**Streptomyces coelicolor SCO2634 – Uncharacterized protein**

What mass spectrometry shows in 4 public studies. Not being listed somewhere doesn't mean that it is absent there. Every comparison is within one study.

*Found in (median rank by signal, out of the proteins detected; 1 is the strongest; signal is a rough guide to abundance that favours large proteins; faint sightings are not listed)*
- cultured cells | #860 of 1900 (4 studies, 270 to 1100)

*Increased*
- strain 2H1I vs wild type — Streptomyces coelicolor colonies grown on SFM agar — 4.1× (n=3)
- strain 9H1A vs wild type — Streptomyces coelicolor colonies grown on SFM agar — 6.6× (n=3)
- strain 9H1B vs wild type — Streptomyces coelicolor colonies grown on SFM agar — 1.6× (n=3)
- atrA overexpression vs empty vector, both in scbA deletion strain, 27 h — Streptomyces coelicolor A3(2) scbA deletion strains grown on solid 79NG medium — 2.8× (n=3)